Title: I79_017689, DnaJ-like subfamily C member 9 in Cricetulus griseus

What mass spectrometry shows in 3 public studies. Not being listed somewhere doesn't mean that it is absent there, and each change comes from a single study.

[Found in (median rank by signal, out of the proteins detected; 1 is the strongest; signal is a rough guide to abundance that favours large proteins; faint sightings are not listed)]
- CHO-K1GS cells | #1600 of 4700 (1 study)
- CHO-K1 cells | #1600 of 4400 (3 studies, 930 to 1900)

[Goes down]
- non-antibody-producing CHO-K1GS cells grown in shake-flask culture | stationary phase (168 h) vs exponential growth phase (96 h) | 1.8-fold (n=4)